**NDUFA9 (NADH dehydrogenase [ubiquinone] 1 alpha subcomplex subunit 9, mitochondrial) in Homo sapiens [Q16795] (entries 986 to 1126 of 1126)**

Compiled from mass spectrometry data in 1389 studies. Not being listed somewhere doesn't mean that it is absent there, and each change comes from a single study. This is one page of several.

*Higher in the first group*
  vastus lateralis skeletal muscle of adult men | long-term endurance training vs untrained, in men | 1.4× (n=9)
  vastus lateralis skeletal muscle of adult women | long-term endurance training vs untrained, in women | 1.5× (n=8)
  intact dorsal forebrain-enriched telencephalic organoids grown from human H9 embryonic stem cells | day 60 vs day 40 | 1.4× (n=3)
  PMA-differentiated human THP-1 macrophages vs human THP-1 cells | PMA-differentiated M0 macrophages vs undifferentiated THP-1 monocytes | 2.3× (n=3)
  human UM-Chor1 chordoma cells expressing Cas9 | TBXT-inhibiting DARPin D4 vs control DARPin E3_5, both with non-targeting sgRNA | 1.6× (n=3)

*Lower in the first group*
  human A375 melanoma cells | riboflavin-deficient vs 1 µM riboflavin medium, 144 h | 1.6× (n=5)
  human A673 Ewing sarcoma cells | 3D culture vs 2D adherent culture, control shGFP cells | 1.4× (n=3)
  ascending colon biopsies from pediatric patients | Crohn's disease affected area vs control | 2.7× (n=32)
  ascending colon biopsies from pediatric patients | ulcerative colitis affected area vs control | 1.8× (n=30)
  human BE(2)-C MYCN-amplified neuroblastoma cells | MitoQ vs untreated | 3.1× (n=3)
  chromatin fraction of human BLaER1 cells | 24 h after induction vs uninduced, both DMSO vehicle | 1.7× (n=3)
  primary human brain microvascular endothelial cells | paraquat (100 µM, 24 h) vs untreated | 1.9× (n=3)
  human BT-549 breast cancer cells vs human MCF-10A breast epithelial cells | BT-549 triple-negative breast cancer cells vs non-tumorigenic MCF-10A cells | 4× (n=9)
  human BxPC-3 pancreatic ductal adenocarcinoma cells | RS-35d (20 µM, 24 h) vs DMSO vehicle | quantified only in Control (n=3)
  cultured human cancer cells | IMT1 (96 h) vs untreated | 1.6× (n=5)
  human cerebral organoids derived from stem cells | day 25 vs day 0 of differentiation | 1.3× (n=4)
  human cerebral organoids derived from stem cells | day 43 vs day 0 of differentiation | 1.4× (n=4)
  human cerebral organoids derived from stem cells | day 70 vs day 0 of differentiation | 1.4× (n=4)
  human cerebral organoids derived from stem cells | day 120 vs day 0 of differentiation | 1.4× (n=4)
  formalin-fixed paraffin-embedded tissue from colorectal cancer patients | primary colorectal cancer tumour vs normal colon tissue | 1.6× (n=16)
  colon tissue of patients with metastatic colorectal cancer | primary colorectal carcinoma vs normal adjacent mucosa | 3.1× (n=4)
  colon tissue from colorectal cancer patients | colorectal cancer tumor vs adjacent normal tissue | 1.8× (n=45)
  colorectal adenocarcinoma tissue of colorectal cancer patients vs colonic mucosa of colorectal cancer patients | colorectal adenocarcinoma vs matched benign colonic mucosa | 1.7× (n=15)
  microdissected parenchymal regions of pancreas from pancreatic ductal adenocarcinoma patients | neoplastic parenchyma vs histologically healthy acinar parenchyma | 1.6× (n=9)
  human foreskin fibroblasts (HFF) | 10 uM niclosamide vs DMSO | 2.1× (n=3, technical repeats)
  patient-derived GNS166 glioma stem cells cultured as adherent neural stem cell cultures | 5 µM FRB44 vs untreated | 1.6× (n=4)
  patient-derived GNS166 glioma stem cells cultured as adherent neural stem cell cultures | 5 µM FRB56 vs untreated | 1.6× (n=4)
  human HAP1 cells | USP18 knockout vs wild type, both treated with IFN | 1.6× (n=3)
  human HCT116 colorectal cancer cells | CSC-enriched spheroids in serum-free 3D culture vs adherent parental cells in serum-containing medium | 6.2× (n=3)
  left ventricular heart tissue of humans | Barth syndrome vs non-failing donors | 3.9× (n=13)
  human HEK293 cells | MRPS27 knockout vs wild type | 3× (n=4)
  human HEK293 cells | MRPS31 knockout vs wild type | 3.9× (n=4)
  human HEK293 cells | MFN2 knockout vs wild type | 1.6× (n=5)
  human HEK293 cells | COX6B1 knockout vs wild type | 2.2× (n=3)
  human HEK293 cells | ATP5F1B knockout vs wild type | 2.3× (n=3)
  human HEK293 cells | SDHA knockout vs control | 2× (n=3)
  human HEK cells with inducible His-tagged AFG3L2 | doxycycline-induced wild-type AFG3L2 vs uninduced (DMSO) | 1.5× (n=5)
  mitochondria isolated from human HEK293T cells | CRISTA (SMIM26) knockout vs scramble control | 1.5× (n=4)
  human HEK293T cells | DMAC1 knockout vs wild type | 2.8× (n=3)
  human HEK293T cells | FOXRED1 knockout vs wild type | 2× (n=3)
  human HEK293T cells | NDUFA8 knockout vs wild type | 3.9× (n=3)
  human HEK293T cells | NDUFAF1 knockout vs wild type | 3.4× (n=3); this study has 5 more such comparisons
  hepatic progenitor cells (day 9 of differentiation) derived from human embryonic stem cells | HNF4A DNA-binding domain deletion vs wild type, at day 9 | 1.9× (n=4)
  immature hepatocytes (day 16 of differentiation) derived from human embryonic stem cells | HNF4A DNA-binding domain deletion vs wild type, at day 16 | 2.6× (n=4)
  human HT-29 colorectal adenocarcinoma cells | 25 µM mitragynine (24 h) vs DMSO vehicle | 2.8× (n=5)
  human HT-29 colorectal adenocarcinoma cells | 50 µM mitragynine (24 h) vs DMSO vehicle | 2.9× (n=5)
  human imBMEP-A immortalized bone marrow erythroid progenitor cells | day 7 vs day 0 of differentiation | 2.1× (n=8)
  lysosomes isolated by Lyso-IP from human K562 CRISPRi cells (total lysosomal extract) | MYLIP knockdown vs non-targeting control | 1.3× (n=3)
  adjacent non-tumour kidney tissue from patients with chromophobe renal cell carcinoma | chromophobe renal cell carcinoma tumour vs adjacent healthy kidney tissue | 5× (n=10)
  formalin-fixed paraffin-embedded kidney transplant biopsies from patients | polyomavirus BK nephropathy vs stable graft function control | 4.7× (n=5, technical repeats)
  liver tissue from patients with hepatocellular carcinoma | hepatocellular carcinoma tumor vs adjacent non-tumor tissue | 3× (n=124)
  liver tissue of hepatocellular carcinoma patients | hepatocellular carcinoma tumor vs matched adjacent non-tumor tissue | 2× (n=8)
  formalin-fixed paraffin-embedded liver tissue from patients with hepatocellular carcinoma | lymphocyte-rich hepatocellular carcinoma vs adjacent normal tissue | 1.6× (n=13)
  membrane proteins from human lung adenocarcinoma cell lines | CL1-5 cell line vs CL1-0 cell line | 1.9× (n=3)
  human MDA-MB-231 triple-negative breast cancer cells | TR-57 (150 nM, 48 h) vs DMSO vehicle | 4.4× (n=11)
  human MDA-MB-231 breast cancer cells vs human MCF-10A breast epithelial cells | MDA-MB-231 triple-negative breast cancer cells vs non-tumorigenic MCF-10A cells | 4.2× (n=9)
  primary human myotubes differentiated in culture from skeletal muscle myoblasts in serum-free medium | day 10 vs day 1 of differentiation, without IGF1 | 1.5× (n=4)
  formalin-fixed paraffin-embedded pancreas tissue from people | acinar cell carcinoma vs normal | 1.6× (n=9)
  formalin-fixed paraffin-embedded pancreas tissue from people | pancreatic ductal adenocarcinoma vs normal | 1.9× (n=9)
  human PaTu-8902 pancreatic cancer cells | 5 uM brequinar (7 days) vs DMSO | 1.7× (n=3)
  human RD embryonal rhabdomyosarcoma cells | STAU1 knockdown vs control | 1.8× (n=3)
  human RD-ES Ewing sarcoma cells with doxycycline-inducible EWSR1-FLI1 shRNA | doxycycline-induced EWSR1-FLI1 knockdown vs untreated | 1.5× (n=3)
  human induced pluripotent stem cell-derived retinal pigment epithelium monolayers | 48 h after enzymatic dissociation vs undissociated monolayer | 1.3× (n=3)
  human SKOV3-IP1 ovarian cancer cells | 500 nM decitabine vs untreated | 2.6× (n=3)
  sonicate fluid from arthroplasty components removed at revision surgery from people | periprosthetic joint infection vs non-infectious arthroplasty failure | 1.8× (n=24)
  human THP-1 macrophages | OPE mixture 1:20,000 vs vehicle | 1.3× (n=3)
  tissue-engineered human veins | reconditioning with whole blood vs decellularized | 1.5× (n=15)
  human WERI-RB1 retinoblastoma cells | etoposide-resistant WERI-ETOR vs parental WERI-RB1 | 1.6× (n=5)

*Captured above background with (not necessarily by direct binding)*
  anti-FLAG pull-downs from human 293 cells transfected with FLAG-AK2 vs anti-FLAG pull-downs from human 293 cells transfected with empty vector | FLAG-AK2 pull-down vs empty vector pull-down, both SDA crosslinked in cells | 2.4× (n=3)
  pull-downs with NeutrAvidin beads from lysates of human bone marrow stromal cells | sHA1 pull-down vs biotin alone | quantified only in sHA1 (n=5)
  pull-downs with NeutrAvidin beads from lysates of human bone marrow stromal cells | ppsHA pull-down vs biotin alone | quantified only in ppsHA (n=5)
  anti-GFP pull-downs from human ERCC1-deficient cells expressing GFP constructs | GFP-ERCC1 R156W pull-down vs GFP alone, after UV | 3.3× (n=4)
  anti-FLAG pull-downs from human cultured cells | COX4-Flag pull-down vs COA7 knockout control | 6.1× (n=3)
  anti-FLAG pull-downs from human cultured cells | TMEM126A-Flag pull-down vs wild-type control, digitonin | 5.2× (n=3)
  streptavidin pull-downs from human cultured cells expressing BirA*-Flag fusions | PHB2-BirA*-Flag pull-down vs BirA*-Flag alone | 3.7× (n=3)
  streptavidin pull-downs of mitochondrial fractions from human cultured cells expressing TurboID (BF) fusions | NDUFA9 pull-down vs mitochondrial-targeted control, empty vector, DMSO | 13× (n=3)
  BioID streptavidin pull-downs of BirA*-GR from human Flp-In T-REx 293 cells vs streptavidin pull-downs of BirA* control from human Flp-In T-REx 293 cells | BirA*-GR pull-down vs BirA* alone, both with dexamethasone | 46× (n=2)
  streptavidin pull-downs of BioID-labelled proteins from human Flp-In T-REx 293 cells | RPAP3 BioID vs EGFP BioID, with FBS | 2.1× (n=3)
  streptavidin pull-downs of BioID-labelled proteins from human Flp-In T-REx 293 cells | UXT BioID vs EGFP BioID, with FBS | 2.1× (n=3)
  streptavidin pull-downs of biotinylated proteins from human HCT116 cells expressing endogenous miniTurbo fusions | TOM20-miniTurbo BioID vs CPT1A-miniTurbo BioID control | 3.8× (n=2)
  immunoprecipitates from human HCT116 colon carcinoma cells | anti-p62 immunoprecipitation vs IgG control, trisomy 13 cells with bafilomycin A1 | quantified only in 13/3 p62 BafA1 (n=4)
  anti-V5 pull-downs from native lysates of human HEK293 cells transfected with EGFP or FIH-V5 | FIH-V5 pull-down vs EGFP control, native lysis | quantified only in FIH-V5 bait (n=4)
  GFP-Trap pull-downs from human HEK-293 T-REx Flp-In cells | GFP-METTL9 pull-down vs GFP alone | 17× (n=3)
  anti-FLAG pull-downs from human HEK293 cells | Flag-OCIAD2 pull-down vs control | 9.4× (n=3)
  anti-Strep pull-downs from human HEK293 Flp-In T-REx cells inducibly expressing SH-tagged bait | SH-SZT2 pull-down (starved) vs SH-GFP pull-down | quantified only in SZT2 starved (n=6)
  anti-FLAG pull-downs from human Flp-In T-REx HEK293 cells inducibly expressing V5-FLAG-tagged GCase or empty vector | wild-type GCase pull-down vs empty vector control | 9× (n=2)
  anti-FLAG pull-downs from human Flp-In T-REx HEK293 cells inducibly expressing V5-FLAG-tagged GCase or empty vector | E326K GCase pull-down vs empty vector control | 6.8× (n=2)
  anti-FLAG pull-downs from human Flp-In T-REx HEK293 cells inducibly expressing V5-FLAG-tagged GCase or empty vector | L444P GCase pull-down vs empty vector control | 8.6× (n=2)
  immunoprecipitates from human HEK293 cells expressing mouse FAME | FAME immunoprecipitation vs negative control immunoprecipitation | 2.3× (n=6)
  streptavidin pull-downs of biotinylated proteins from mitochondria of human HEK293 Flp-In T-REx cells expressing BirA* fusions | GTPBP8 S124A-BirA* vs mitochondrial targeting sequence-BirA* control | 3.1× (n=3)
  streptavidin pull-downs of biotin-labelled proteins from human HEK293 cells expressing mitochondrial matrix-targeted APEX2 | MTS-APEX2 labelling pull-down vs negative control | 22× (n=3)
  GFP-Trap pull-downs from human HEK293 cells overexpressing EGFP-tagged constructs | EGFP-MAST1 truncation mast27 pull-down vs EGFP alone | 24× (n=3)
  GFP-Trap pull-downs from human HEK293 cells overexpressing EGFP-tagged constructs | EGFP-MAST1 truncation mast116 pull-down vs EGFP alone | 20× (n=3)
  GFP-Trap pull-downs from human HEK293 cells overexpressing EGFP-tagged constructs | EGFP-MAST1 truncation mast168 pull-down vs EGFP alone | 20× (n=3)
  acyl-biotin exchange streptavidin pull-downs from human HEK293 cells | hydroxylamine-treated (S-palmitoylated protein enrichment) vs no hydroxylamine control | quantified only in hydroxylamine (n=4)
  anti-FLAG pull-downs from human HEK293T cells | NDUFAB1-FLAG pull-down vs wild-type control pull-down | 4.8× (n=3)
  immunoprecipitates from human HEK293T cells | anti-GFP vs anti-IgG pull-down, cells expressing GFP-SPP | quantified only in anti-GFP, GFP-SPP (n=3)
  anti-FLAG pull-downs from human HEK293T cells co-expressing PLD3 and FICD | PLD3-FLAG pull-down vs untagged PLD3 control | quantified only in PLD3-FLAG bait (n=3)
  anti-His pull-downs from human HEK293T Flp-In T-REx cells after DSP cross-linking and digitonin lysis | AFG3L2-His pull-down vs cells without His-tagged bait | 2.5× (n=4)
  anti-His pull-downs from human HEK293T Flp-In T-REx cells after DSP cross-linking and digitonin lysis | AFG3L2 E408Q-His pull-down vs cells without His-tagged bait | 7.1× (n=4)
  anti-His magnetic bead pull-downs from lysates of human Huh7 cells | His-VHHp62 pull-down vs beads without VHHp62 | 4× (n=3)
  human Group 3 medulloblastoma cells | NDP52 IP vs control IP, both irradiated | 2.8× (n=3)
  anti-EVI1 immunoprecipitates from nuclear lysates of human MUTZ3 cells vs IgG control immunoprecipitates from nuclear lysates of human MUTZ3 cells | EVI1 IP vs IgG IP, in 4x PLASS control cells | quantified only in EVI1 IP PLASS (n=3)
  StcE E447D mucin pull-downs from human OVCAR-3 ovarian cancer cell lysate vs human OVCAR-3 ovarian cancer cell lysate | StcE E447D pull-down vs unenriched lysate | 19× (n=3)
  streptavidin pull-downs from patient-derived glioblastoma culture U3017MG | surface-biotinylated capture vs control capture, hypoxia | quantified only in Surface hypoxia (n=3)
  BioID proximity-labelled proteins from human T-REx HEK293 cells | Env BioID vs negative control | 3.9× (n=4)
  BioID proximity-labelled proteins from human T-REx HEK293 cells | NS2A BioID vs negative control | 6.1× (n=3)
  BioID proximity-labelled proteins from human T-REx HEK293 cells | NS2B BioID vs negative control | 4× (n=4)
  BioID proximity-labelled proteins from human T-REx HEK293 cells | NS4A BioID vs negative control | 6.8× (n=4); this study has 2 more such comparisons
  anti-GFP pull-downs from human U2OS cells | GFP-VPS4a pull-down vs GFP control pull-down | quantified only in VPS4a bait (n=3)

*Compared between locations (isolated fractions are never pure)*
  Homo sapiens | primary adipocytes vs stromal vascular fraction | 1.5× higher (n=7)
  extracellular vesicles isolated by density gradient from postmortem brain tissue of individuals with Alzheimer's disease | density fraction 4 (endo-lysosomal-enriched EVs) vs fraction 1 (plasma membrane-enriched EVs) | 2.6× higher (n=8)
  extracellular vesicles isolated by density gradient from postmortem brain tissue of individuals with Alzheimer's disease | density fraction 7 (mitochondria-enriched EVs) vs fraction 4 (endo-lysosomal-enriched EVs) | 10× higher (n=8)
  extracellular vesicles isolated by density gradient from postmortem brain tissue of individuals with Alzheimer's disease | density fraction 8 vs fraction 1 | 61× higher (n=5)
  Homo sapiens CD4+ T cells | membrane/organelle fraction vs cytosol, resting cells | 4.9× higher (n=3)
  Homo sapiens cultured cells | nucleus vs cytoplasm in mock-infected cells | 3.1× higher (n=4)
  Homo sapiens | embryonic stem cells vs foreskin fibroblasts | 2.2× lower (n=3)
  Homo sapiens | fibroblasts vs iPSCs | 1.5× higher (n=3)
  Homo sapiens | foreskin fibroblasts vs HS980 embryonic stem cells | 1.3× higher (n=3)
  Homo sapiens plasma membrane | HBMEC/ciB vs hCMEC/D3 plasma membrane | 1.6× lower (n=3)
  Homo sapiens HEK293F cells | nuclear fraction vs cytoplasmic fraction | 3.3× higher (n=4)
  Homo sapiens | hepatic stellate cells vs hepatocytes | 4.6× lower (n=3)
  Homo sapiens | HepG2 cells vs PH5CH hepatocytes | 2.7× higher (n=3)
  Homo sapiens | Huh-7 Lunet hepatoma cells vs HEK293 cells | 1.7× lower (n=4)
  Homo sapiens | hiPS cells vs HEK293 cells, both carrying inducible KRAB-dCas9 | 1.6× lower (n=3)
  Homo sapiens iPSC-derived cortical neurons | neurites vs somata, wild-type ZNF804A | 1.5× lower (n=5)
  Homo sapiens | KURAMOCHI vs OVSAHO cells | 2.8× lower (n=6)
  Homo sapiens | KURAMOCHI vs NIHOVCAR3 cells | 2× lower (n=6)
  Homo sapiens | KURAMOCHI vs CAOV3 cells | 2.6× lower (n=6)
  Homo sapiens | liver sinusoidal endothelial cells vs hepatocytes | 5.3× lower (n=3)
  extracellular vesicles from human MDA-MB-231 breast cancer cells | MoVes vs small EVs | 110× higher (n=3)
  Homo sapiens | hSYN1::dTomato+ neurons vs SOX2::EGFP+ progenitors at day 60 | 1.4× higher (n=3)
  Homo sapiens | hSYN1::dTomato+ neurons vs SOX2::EGFP+ progenitors at day 90 | 1.5× higher (n=3)
  Homo sapiens | stroma vs tumor epithelium | 2.3× lower (n=15)
  Homo sapiens | RKO cells vs iPSCs | 2× higher (n=3)
  Homo sapiens | SCC-25 cells vs HSC-6 cells | 2× lower (n=3)
  Homo sapiens trophectoderm stem cells | extruded nanovesicles vs whole cell lysate | 2.4× higher (n=5)
  Homo sapiens trophectoderm stem cells | extracellular vesicles vs whole cell lysate | 2.6× lower (n=6)
  Homo sapiens | visceral vs subcutaneous adipose tissue | 1.8× higher (n=32)
  laser-microdissected formalin-fixed post-mortem human brain tissue | white matter vs cortex in control brain | 2.7× lower (n=3)

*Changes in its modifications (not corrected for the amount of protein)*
  K373 ubiquitination (GlyGly on lysine) (Q16795): human HepG2 cells stably transduced with lentivirus | serpinc1 overexpression vs control lentivirus | 3.4× lower (n=3)